Mus musculus Krt18 (Keratin, type I cytoskeletal 18)

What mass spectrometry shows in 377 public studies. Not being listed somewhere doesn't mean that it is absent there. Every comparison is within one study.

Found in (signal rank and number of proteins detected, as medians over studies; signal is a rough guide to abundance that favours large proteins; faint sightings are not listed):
  iKras PDAC cells  no. 2 of 5100 (1 study)
  cortical thymic epithelial cells  no. 2 of 2900 (1 study)
  hepatoma cells  no. 8 of 8600 (1 study)
  colon tuft cells  no. 3 of 830 (1 study)
  kidney medullary cells  no. 7 of 4200 (1 study)
  pancreatic cancer organoids  no. 8 of 5100 (1 study)
  AML12 cells  no. 7 of 3900 (2 studies, 3 to 11)
  small cell lung cancer cells  no. 9 of 5700 (1 study)
  pancreatic cancer cells  no. 11 of 7100 (1 study)
  gastric epithelial cells  no. 13 of 4400 (1 study)
  EpH4 cells  no. 9 of 1800 (1 study)
  thymus  no. 20 of 7900 (2 studies, 13 to 26)
  LM3 cells  no. 17 of 5800 (1 study)
  sublingual gland  no. 16 of 3900 (1 study)
  reprogrammed hepatocytes  no. 17 of 3800 (1 study)
  MH22a cells  no. 23 of 6300 (1 study)
  intestinal organoids  no. 19 of 3600 (2 studies, 7 to 31)
  lung adenocarcinoma cells  no. 25 of 5500 (1 study)
  submandibular gland  no. 22 of 3900 (1 study)
  colon secretory progenitor cells  no. 13 of 1100 (1 study)
  colon epithelial cells  no. 28 of 4700 (5 studies, 12 to 96)
  colon enterocytes  no. 17 of 1500 (1 study)
  colon epithelium (Mus musculus with Citrobacter rodentium)  no. 35 of 6300 (1 study)
  blastocyst  no. 31 of 4200 (5 studies, 9 to 620)
  lacrimal gland  no. 21 of 1500 (1 study)
  Paneth cells  no. 39 of 4600 (1 study)
  mammary tumor cells  no. 30 of 2700 (1 study)
  colon absorptive progenitor cells  no. 24 of 1600 (1 study)
  primary hepatocytes  no. 44 of 4900 (2 studies, 14 to 74)
  Paneth cells (Mus musculus with Salmonella enterica)  no. 45 of 4600 (1 study)
  colon crypt stem cells  no. 27 of 1600 (1 study)
  RIL-175 cells  no. 30 of 1900 (1 study)
  lung tumor-derived cells  no. 30 of 1800 (1 study)
  hepatocytes  no. 56 of 3900 (5 studies, 14 to 85)
  seminal vesicle  no. 23 of 560 (1 study)
  proximal colon  no. 79 of 5900 (1 study)
  hepatocellular carcinoma tumor  no. 34 of 1100 (1 study)
  intestinal epithelial cells  no. 90 of 7300 (1 study)
  colon (Mus musculus with Citrobacter rodentium)  no. 74 of 4700 (1 study)
  distal colon  no. 84 of 6000 (1 study)
  mIMCD-3 cells  no. 81 of 5100 (2 studies, 69 to 93)
  liver  no. 86 of 4300 (91 studies, middle half 60 to 140)
  nucleus pulposus  no. 88 of 4300 (1 study)
  intestinal crypts  no. 86 of 3800 (2 studies, 31 to 140)
  alveolar type 2 cells  no. 86 of 3700 (1 study)
  colonic mucus  no. 57 of 1500 (1 study)
  trachea  no. 54 of 1300 (1 study)
  pancreatic islets  no. 110 of 5500 (7 studies, 34 to 420)
  pancreatic epithelial cells  no. 110 of 5400 (1 study)
  pancreas  no. 83 of 2700 (5 studies, 30 to 160)
  Renca cells  no. 51 of 920 (1 study)
  colon  no. 110 of 3400 (11 studies, middle half 78 to 230)
  cecum  no. 130 of 4200 (1 study)
  urinary catheter (Mus musculus with Enterococcus faecalis)  no. 24 of 140 (1 study)
  type II pneumocytes  no. 88 of 1600 (1 study)
  intestinal dendritic cells  no. 53 of 580 (1 study)
  stomach  no. 200 of 7700 (3 studies, 120 to 360)
  large intestine  no. 200 of 7300 (1 study)
  pancreatic beta cells  no. 130 of 2700 (2 studies, 120 to 140)
  embryo  no. 200 of 5700 (1 study)
  prostate  no. 140 of 3100 (2 studies, 130 to 160)
  ileum  no. 110 of 1600 (3 studies, 87 to 140)
  forebrain  no. 240 of 7600 (1 study)
  small intestine epithelium  no. 190 of 4200 (2 studies, 54 to 320)
  pulmonary artery smooth muscle cells  no. 150 of 2200 (1 study)
  jejunum  no. 230 of 4500 (4 studies, 140 to 300)
  sperm  no. 230 of 4200 (3 studies, 220 to 850)
  ileum (Mus musculus with Schistosoma mansoni)  no. 120 of 1100 (1 study)
  cecal contents (microbial community with Mus musculus)  no. 160 of 1800 (1 study)
  small intestine  no. 300 of 6000 (2 studies, 230 to 370)
  LLC cells  no. 320 of 5500 (1 study)
  MIN6 cells  no. 400 of 8300 (1 study)
  Hepa 1-6 cells  no. 360 of 6100 (2 studies, 50 to 660)
  pericytes  no. 330 of 5000 (1 study)
  lung tumor  no. 330 of 5000 (2 studies, 260 to 410)
  intestine  no. 360 of 6000 (4 studies, 180 to 600)
  renal proximal tubule cells  no. 240 of 2000 (1 study)
  brain endothelial cells  no. 390 of 4300 (5 studies, 42 to 480)
  intestinal crypt (Paneth cell-enriched)  no. 200 of 1000 (1 study)
  lung  no. 500 of 5000 (21 studies, middle half 270 to 670)
  cecal submucosal edema  no. 330 of 2100 (1 study)
  abscess interface (Mus musculus with Staphylococcus aureus)  no. 370 of 2200 (1 study)
  posterior presomitic mesoderm  no. 680 of 7400 (1 study)
  head  no. 610 of 5800 (1 study)
  kidney (Mus musculus with Mouse kidney parvovirus)  no. 370 of 2100 (1 study)
  kidney  no. 640 of 4800 (28 studies, middle half 500 to 840)
  saliva  no. 480 of 2700 (1 study)
  feces (microbial community with Mus musculus)  no. 220 of 530 (2 studies, 150 to 280)
  epididymal white adipose tissue  no. 660 of 4600 (2 studies, 160 to 1200)
  kidney cortex  no. 440 of 1800 (1 study)
  anterior presomitic mesoderm  no. 960 of 7500 (1 study)
  cochlea  no. 400 of 1300 (1 study)
  intestinal villus  no. 380 of 1000 (1 study)
  lung neutrophils  no. 790 of 3800 (1 study)
  granulosa cells  no. 720 of 3200 (1 study)
  paw skin  no. 1100 of 6900 (2 studies, 850 to 1300)
  liver sinusoidal endothelial cells  no. 1100 of 6500 (1 study)
  somites  no. 1200 of 7500 (1 study)
  kidney tubules  no. 1100 of 6100 (2 studies, 880 to 1400)
  kidney abscess (Mus musculus with Staphylococcus aureus)  no. 680 of 2100 (1 study)
  cultured microglia  no. 1300 of 7000 (1 study)
  astrocytes  no. 1200 of 6200 (1 study)
  glomerulus  no. 1000 of 4200 (5 studies, 590 to 4200)
  cornea  no. 610 of 1100 (1 study)
  MPC3 cells  no. 940 of 2500 (1 study)
  B cells  no. 1100 of 3400 (1 study)
  embryonic stem cells  no. 1400 of 4900 (11 studies, middle half 780 to 1600)
  mini-oocytes  no. 1500 of 6000 (1 study)
  ovary  no. 1600 of 6900 (2 studies, 710 to 2500)
  back skin  no. 1200 of 3600 (1 study)
  neural retina  no. 1600 of 6200 (2 studies, 850 to 2400)
  frontal cortex  no. 1400 of 4200 (1 study)
  urine  no. 960 of 2000 (1 study)
  CGR8 cells  no. 1700 of 6000 (1 study)
  fetal liver HSPCs  no. 1400 of 3800 (1 study)
  hippocampus  no. 1700 of 5300 (13 studies, middle half 1400 to 2200)
  diaphragm  no. 1900 of 6100 (1 study)
  heart  no. 1800 of 4600 (6 studies, 1600 to 2700)
  thoracic aorta  no. 2600 of 7900 (1 study)
  cerebellum  no. 2300 of 6000 (2 studies, 1200 to 3300)
  liver-recruited macrophages  no. 2000 of 4600 (1 study)
  visceral adipose tissue  no. 2400 of 6300 (2 studies, 240 to 4600)
  cardiac outflow tract  no. 2400 of 6200 (1 study)
  forepaw  no. 1900 of 3500 (1 study)
  alveolar macrophages  no. 2100 of 4000 (1 study)
  RAW264.7 cells  no. 1700 of 2800 (1 study)
  gastruloids  no. 2300 of 5000 (1 study)
  gonadal adipose tissue  no. 2700 of 6400 (1 study)
  brain  no. 2600 of 6100 (11 studies, middle half 1700 to 3500)
  microglia  no. 2800 of 6500 (6 studies, 260 to 4700)
  cortical GFP-negative cells  no. 2200 of 3200 (1 study)
  cardiomyocytes  no. 2900 of 5500 (1 study)
  peritoneal mast cells  no. 2700 of 4700 (1 study)
  neuroblastoma tumor  no. 3700 of 8200 (2 studies, 3600 to 3700)
  spleen  no. 3700 of 7800 (4 studies, 980 to 5200)
  mammary xenograft tumor (Homo sapiens with Mus musculus)  no. 4100 of 8100 (1 study)
  glomeruli  no. 4500 of 9700 (1 study)
  retinal progenitor cells  no. 3100 of 4700 (1 study)
  thalamus  no. 4600 of 8800 (1 study)
  cerebral cortex  no. 4300 of 7500 (2 studies, 3800 to 4900)
  retina  no. 4100 of 6100 (2 studies, 2900 to 5300)
  pluripotent stem cells  no. 4600 of 7000 (1 study)

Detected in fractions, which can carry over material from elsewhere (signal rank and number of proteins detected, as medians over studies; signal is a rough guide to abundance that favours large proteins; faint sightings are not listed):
  liver, nuclear extract  no. 9 of 6500 (1 study)
  iKras PDAC cells, OOPS organic phase  no. 9 of 2600 (1 study)
  prostate dorsolateral lobe, extracellular matrix  no. 9 of 1200 (1 study)
  epiblast stem cells, chromatin  no. 17 of 4000 (1 study)
  primary hepatocytes, insoluble fraction  no. 14 of 2200 (1 study)
  primary hepatocytes, culture medium  no. 18 of 2900 (1 study)
  liver, decellularized extracellular matrix  no. 6 of 140 (1 study)
  pancreas, extracellular matrix-enriched fraction  no. 28 of 1200 (1 study)
  urinary bladder, integral membranes  no. 36 of 1800 (1 study)
  8661 pancreatic cancer cells, culture medium  no. 46 of 2600 (1 study)
  pancreatic ductal adenocarcinoma cells, integrin adhesion complexes  no. 20 of 420 (1 study)
  liver, cytoplasm  no. 99 of 6600 (1 study)
  liver, membranes  no. 84 of 3500 (1 study)
  iKras PDAC cells, RNA-bound proteins (OOPS interface)  no. 68 of 2200 (1 study)
  liver, extracellular matrix  no. 80 of 2800 (1 study)
  reprogrammed hepatocytes, culture medium  no. 63 of 1700 (1 study)
  pancreas, soluble fraction  no. 100 of 4000 (1 study)
  striatum, synaptosomes  no. 160 of 7800 (1 study)
  4T1 cells, extracellular vesicles  no. 59 of 1100 (1 study)
  hepatocytes, culture medium  no. 70 of 1400 (1 study)
  pancreatic cancer cells, culture medium  no. 100 of 2800 (1 study)
  pancreas, peptide fraction (molecular weight cut-off filtrate)  no. 47 of 510 (1 study)
  lung, insoluble fraction  no. 95 of 2000 (1 study)
  liver, nucleus  no. 120 of 2800 (1 study)
  lung, nuclear extract  no. 200 of 7400 (1 study)
  kidney, nuclear extract  no. 200 of 7200 (1 study)
  stem cells, chromatin  no. 170 of 4600 (1 study)
  9091 pancreatic cancer cells, culture medium  no. 150 of 2700 (1 study)
  intestinal organoids, mitochondria  no. 150 of 2700 (1 study)
  4T1 cells, big extracellular vesicles  no. 110 of 620 (1 study)
  lung, extracellular vesicles  no. 280 of 2600 (1 study)
  liver, pericentric heterochromatin  no. 290 of 2100 (1 study)
  embryonic stem cells, mitotic chromosomes  no. 350 of 3100 (1 study)
  pancreatic cancer cells, cell surface  no. 160 of 590 (1 study)
  intestine, integral membranes  no. 290 of 1900 (1 study)
  liver, mitochondria  no. 320 of 2100 (4 studies, 82 to 390)
  embryonic stem cells, nucleus  no. 510 of 4900 (2 studies, 280 to 730)
  liver, post-nuclear supernatant  no. 460 of 3800 (1 study)
  lung, integral membranes  no. 370 of 2200 (1 study)
  placenta, extracellular vesicles  no. 290 of 1200 (1 study)
  embryonic stem cells, chromatin  no. 710 of 3700 (4 studies, 500 to 950)
  brain microvessels, microvascular fragments  no. 1300 of 9100 (1 study)
  early differentiated embryonic stem cells, chromatin  no. 950 of 4200 (1 study)
  pluripotent stem cells, chromatin  no. 1200 of 5600 (1 study)
  hippocampus, cytosol  no. 1800 of 7800 (1 study)

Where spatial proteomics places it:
  plasma membrane (UniProt gives nucleus and cytoplasm)  liver

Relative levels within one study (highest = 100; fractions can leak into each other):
  blastocyst 100, morula 1
  liver 100, lung 45, skeletal muscle 35, spleen 30, down to telencephalon 24
  liver 100, kidney 15, brain 10
  intestinal crypt (Paneth cell-enriched) 100, intestinal villus 42, intestinal smooth muscle 25
  lung 100
  cultured microglia 100, microglia 38, BV-2 cells 1
  hippocampus 100, cerebellum 60, cerebral cortex 33
  liver 100, kidney 14, brain 8
  liver 100, stomach 46, large intestine 29, small intestine 17, down to brain 1
  paw skin 100
  posterior presomitic mesoderm 100, anterior presomitic mesoderm 54, somites 44
  septum 100, cerebellum 20
  fractions of 4T1 cells: motile vesicles 100, blebbisomes 63, 2800 g pellet 50, large extracellular vesicles 46, down to small extracellular vesicles 11

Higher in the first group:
  anti-CD40 (40 h) vs naive, in B cells purified from lymph nodes of adult C57BL/6 mice: quantified only in CD40 (n=3)
  mTOR inhibitor (5 days) vs normal E4.5, in single pre-implantation mouse embryos: 1.7× (n=4)
  C. rodentium-attached vs non-attached cells, wild-type infection at 6 dpi, in EpCAM+ colonic epithelial cells sorted from distal colon of C57BL/6 mice: 1.4× (n=3)
  C. rodentium-attached vs non-attached cells, CRM12 infection at 6 dpi, in EpCAM+ colonic epithelial cells sorted from distal colon of C57BL/6 mice: 1.4× (n=3)
  Beng50 vs untreated, wild-type cells, in cultured mouse cells with wild-type ZNG1: 1.9× (n=4)
  72 h of epiblast-like cell induction vs untreated, in mouse embryonic stem cells (E14TG2a) differentiated towards epiblast-like cells: 7.5× (n=4)
  serum/LIF steady state vs 2iL ground state, in mouse E14Tg2a embryonic stem cells: 16× (n=3)
  2iL to serum/LIF for 7 days vs 2iL, in mouse E14Tg2a embryonic stem cells: 10× (n=3)
  heterozygous Chchd10 mutant knock-in vs wild type, in heart tissue of mice: 4.2× (n=4)
  Rbm20-R636Q homozygous (DCM) vs wild type, both given PBS, in hearts of mice: 1.6× (n=4)
  unilateral ureteral obstruction vs sham operation, in kidney of adult mice: 20× (n=5)
  Pkd1nl/nl vs wild type, in extracted fraction of kidneys from mice: 19× (n=4)
  liver-specific Uox knockout vs control, in kidney of mice with hepatocyte-specific Uox deletion and control mice: 1.9× (n=6)
  Apc/Smad4 intestinal cancer cachexia vs wild-type littermates, females, in liver of C57BL/6N-background mice: 1.5× (n=2)
  Apc/Smad4 intestinal cancer cachexia vs wild-type littermates, males, in liver of C57BL/6N-background mice: 1.8× (n=2)
  NRF1 knockout vs control, in liver of adult C57BL/6 mice: 1.8× (n=12)
  high-fat diet steatosis vs control diet, in extracellular vesicles secreted from mouse liver: 3.4× (n=10)
  hepatocyte Tsc1 knockout with RagA GTP vs wild type, in livers of adult female mice after 24 h fasting: 3.1× (n=4)
  high-fat diet vs regular chow diet, 6 months, in liver of Ldlr-deficient mice: 2× (n=6)
  bleomycin-induced fibrosis at day 28 vs healthy day 0, in lung tissue of mice: 1.7× (n=4)
  bleomycin vs saline, in Vcan heterozygous mice, in lung tissue of mice: 1.5× (n=3)
  cisplatin-treated alveolar lesions vs vehicle-treated central lesions, in microdissected small cell lung cancer tumor areas from formalin-fixed lungs of RPF genetically engineered mice: 4× (n=3)
  osmotic stress (sucrose 450 mosm/L, 24 h) vs control medium, both mock transfected, in mouse embryonic fibroblast (MEF) cells: 2.2× (n=5)
  RNF185 shRNA knockdown vs empty pLKO vector control, in mouse prostate cancer MPC3 cells: 4.8× (n=3)
  increased flexion loading (Ca3-6) vs normal loading (Ca6-9), in Sdc4 knockout mice, in nucleus pulposus tissue from caudal intervertebral discs of mice: 1.9× (n=3)
  cerulein-induced acute pancreatitis vs sham, in pancreas of mice: 2× (n=6)
  4 weeks vs 1 week of age, in spleen of C57BL/6J mice: 2.6× (n=10)

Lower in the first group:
  trametinib plus nintedanib (3 days) vs untreated, in secreted proteins in concentrated culture supernatant of mouse 9091 pancreatic cancer cells: 5.2× (n=3)
  trametinib plus nintedanib (7 days) vs untreated, in secreted proteins in concentrated culture supernatant of mouse 9091 pancreatic cancer cells: 3.7× (n=3)
  germ-free vs conventional microbiota, in cecum of adult female C57BL/6J mice: 1.6× (n=7)
  ZNG1 mutant vs wild type, both with Beng50, in cultured mouse cells with mutant ZNG1 vs cultured mouse cells with wild-type ZNG1: 6.4× (n=4)
  2i + LIF medium vs serum + LIF medium, in 46C mouse embryonic stem cells: 1.9× (n=2)
  72 h vs 0 h, in mouse embryonic stem cell-derived gastruloids: 2.6× (n=3)
  48 h vs 0 h, in mouse embryonic stem cell-derived gastruloids: 8.7× (n=3)
  96 h vs 0 h, in mouse embryonic stem cell-derived gastruloids: 3.4× (n=3)
  wild-type Citrobacter rodentium infection vs uninfected, in intestinal epithelial cells isolated from the colon of mice: 1.3× (n=2)
  alectinib vs DMSO, in mouse lung tumor-derived cells expressing Eml4-Alk variant 1: 2.5× (n=4)
  lorlatinib vs DMSO, in mouse lung tumor-derived cells expressing Eml4-Alk variant 1: 4.1× (n=4)
  Mettl9 knockout vs wild type, in neural stem cells differentiated in culture from mouse E14 embryonic stem cells: 1.8× (n=3)
  beta-cell Atg7 knockout vs littermate control, in islets of Langerhans from young adult mice: 1.3× (n=3)
  corneal abrasion (18 h) vs basal, in Pax6+/+ mice, in tears of adult female mice: 1.7× (n=5)

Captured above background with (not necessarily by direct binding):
  GST-Zfp697 pull-down vs GST alone, in GST pull-downs from nuclear extracts of livers of adult male C57BL/6N mice: 3.3× (n=3)
  SSBP1 antibody vs PABPC1 antibody, in antibody-guided proximity-labeling pull-downs from mouse RAW264.7 macrophage cells: 3.8× (n=3)

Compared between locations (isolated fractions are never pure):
  big EVs vs small EVs, in Mus musculus 4T1 cells: 2.8× higher (n=3)
  MoVes vs small EVs, in extracellular vesicles from mouse 4T1 breast cancer cells: 10× higher (n=3)
  MoVes vs large EVs, in extracellular vesicles from mouse 4T1 breast cancer cells: 1.9× higher (n=3)
  isolated brain endothelial cells vs full brain tissue, in Mus musculus: 230× higher (n=4)
  FnBPA5-positive vs FnBPA5-negative regions, in Salmonella-infected cecal mucosa of adult C57BL/6 mice, laser-capture microdissected, day 3 after infection: 3.7× lower (n=4)
  secretory progenitors and deep crypt secretory cells vs stem cells, in Mus musculus: 2.6× higher (n=3)
  tuft cells vs secretory progenitors and deep crypt secretory cells, in Mus musculus: 3.8× higher (n=3)
  cTECs vs mTECs, in Mus musculus: 1.8× higher (n=3)
  cranial vs spinal motor neurons, both untreated at 0 h, in Mus musculus: 2.2× lower (n=2)
  crypt region (Paneth cell-enriched) vs smooth muscle, in laser-capture microdissected regions of mouse small intestine: 4.2× higher (n=3)
  kidney vs brain, in Mus musculus: 1.5× higher (n=2)
  kidney vs brain, in Mus musculus: 1.6× higher (n=2)
  kidney vs liver, ZT4, in Mus musculus nuclear extract: 9.6× lower (n=3)
  kidney vs liver, ZT7, in Mus musculus nuclear extract: 12× lower (n=3)
  kidney vs liver, ZT10, in Mus musculus nuclear extract: 18× lower (n=3)
  liver vs kidney, in Mus musculus: 3.3× higher (n=4)
  liver vs brain, in Mus musculus: 10× higher (n=2)
  liver vs brain, in Mus musculus: 12× higher (n=2)
  lung vs kidney, in Mus musculus: quantified only in lung (n=3)
  lung vs liver, ZT7, in Mus musculus nuclear extract: 16× lower (n=3)
  lung vs liver, ZT10, in Mus musculus nuclear extract: 5.3× lower (n=3)
  sorted mast cells vs total peritoneal exudate cells, in Mus musculus: 2.2× higher (n=6)
  epithelial cell-enriched fraction vs whole jejunum tissue, in Mus musculus: 2.3× higher (n=9)

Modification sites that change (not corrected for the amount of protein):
  S31 phosphorylation (P05784): Fgfr2 lacking exon 18 vs full-length Fgfr2, in mouse NMuMG mammary epithelial cells stably expressing the indicated construct: 1.6× higher (n=4)
  S35 phosphorylation (P05784): Fgfr2 lacking exon 18 overexpression vs GFP, in mouse NMuMG mammary epithelial cells stably expressing the indicated construct: 3× higher (n=4)
  S35 phosphorylation (P05784): Fgfr2 lacking exon 18 vs full-length Fgfr2, in mouse NMuMG mammary epithelial cells stably expressing the indicated construct: 2.5× higher (n=4)
  S43 phosphorylation (P05784): Fgfr2 lacking exon 18 overexpression vs GFP, in mouse NMuMG mammary epithelial cells stably expressing the indicated construct: 1.5× higher (n=4)
  T22 phosphorylation (P05784): Fgfr2 lacking exon 18 overexpression vs GFP, in mouse NMuMG mammary epithelial cells stably expressing the indicated construct: 1.8× higher (n=4)
  T22 phosphorylation (P05784): Fgfr2 lacking exon 18 vs full-length Fgfr2, in mouse NMuMG mammary epithelial cells stably expressing the indicated construct: 2.2× higher (n=4)
  T22 phosphorylation (P05784): Fgfr2 lacking exon 18 fused to Bicc1 vs full-length Fgfr2 fused to Bicc1, in mouse NMuMG mammary epithelial cells stably expressing the indicated construct: 1.5× higher (n=3)
  Y122 phosphorylation (P05784): full-length Fgfr2 overexpression vs GFP, in mouse NMuMG mammary epithelial cells stably expressing the indicated construct: quantified only in Fgfr2-FL (n=4)
  Y122 phosphotyrosine (P05784): Fgfr2 lacking exon 18 vs full-length Fgfr2, in mouse NMuMG mammary epithelial cells stably expressing the indicated construct: 2.7× lower (n=3)
  Y14 phosphorylation (P05784): Fgfr2 lacking exon 18 overexpression vs GFP, in mouse NMuMG mammary epithelial cells stably expressing the indicated construct: 1.9× higher (n=4)